CHLRE_01g012450v5 (HECT-type E3 ubiquitin transferase) in Chlamydomonas reinhardtii

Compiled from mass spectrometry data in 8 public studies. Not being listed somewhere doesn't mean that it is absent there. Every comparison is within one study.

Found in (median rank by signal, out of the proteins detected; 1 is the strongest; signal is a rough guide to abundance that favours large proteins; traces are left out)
cultured cells: no. 1700 of 3500 (8 studies, middle half 1300 to 2100)

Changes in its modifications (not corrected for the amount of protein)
S3055 phosphorylation (CHLRE_01g012450v5): PetD ΔN vs wild type, in Chlamydomonas reinhardtii cells: 3.4x higher (n=4)
S3097 phosphorylation (CHLRE_01g012450v5): PetD ΔN vs wild type, in Chlamydomonas reinhardtii cells: 1.8x higher (n=4)